**Human kidney metabolites after warm ischaemia versus intraoperative sampling**

Normal kidney tissue next to a clear cell renal cell carcinoma was sampled during nephrectomy while still perfused, and again after the organ was removed and had been without blood flow for 10 to 60 minutes. Both samples came from the same patients, who had received 13C-labelled glucose. Metabolites were measured by HILIC LC-MS. The comparison shows how the delay before research sampling alters the kidney metabolome.

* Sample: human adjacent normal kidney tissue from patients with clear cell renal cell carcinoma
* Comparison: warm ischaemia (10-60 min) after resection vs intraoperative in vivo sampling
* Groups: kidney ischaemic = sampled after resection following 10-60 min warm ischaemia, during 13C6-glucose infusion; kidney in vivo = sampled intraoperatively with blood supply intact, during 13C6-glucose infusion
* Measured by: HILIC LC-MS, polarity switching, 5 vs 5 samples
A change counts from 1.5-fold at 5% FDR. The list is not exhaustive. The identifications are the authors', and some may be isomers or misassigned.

Of 392 compounds tested, 16 were higher and 8 lower in “kidney ischaemic” than in “kidney in vivo”.

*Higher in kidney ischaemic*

| molecule | fold change |
| --- | --- |
| FA 20:1 | 20-fold |
| Uracil | 15-fold |
| Xanthosine | 5.7-fold |
| Succinyladenosine | 5-fold |
| Hypoxanthine | 5-fold |
| CAR 18:2 | 4.7-fold |
| Xanthine | 4.5-fold |
| CDP-choline | 4.2-fold |
| CAR 20:4 | 4.1-fold |
| Glycerol 3-phosphate | 3.9-fold |
| Deoxycytidine | 3.7-fold |
| CAR 16:0;OH | 3.5-fold |
| Succinic acid | 3.5-fold |
| CAR 16:0 | 3.1-fold |
| CAR 16:0;O | 2.9-fold |
| CAR 14:0 | 2.7-fold |

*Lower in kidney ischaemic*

| name | fold change |
| --- | --- |
| Ketoisoleucine | 7.7-fold |
| 4-Methyl-2-oxopentanoic acid | 7.4-fold |
| CDP | 5.6-fold |
| Phosphocreatine | 4.8-fold |
| UDP-glucuronic acid | 4.1-fold |
| UDP-glucose | 3.9-fold |
| 2-Oxoglutaric acid | 3.7-fold |
| Glutamine | 2-fold |

The increases include hypoxanthine, xanthine and xanthosine from ATP breakdown and succinate, which accumulates when oxygen is lacking. Phosphocreatine falls, which also points to energy depletion. Long-chain acylcarnitines rise, consistent with stalled fatty acid oxidation, and the branched-chain keto acids ketoisoleucine and 4-methyl-2-oxopentanoate fall. The length of ischaemia differed between patients.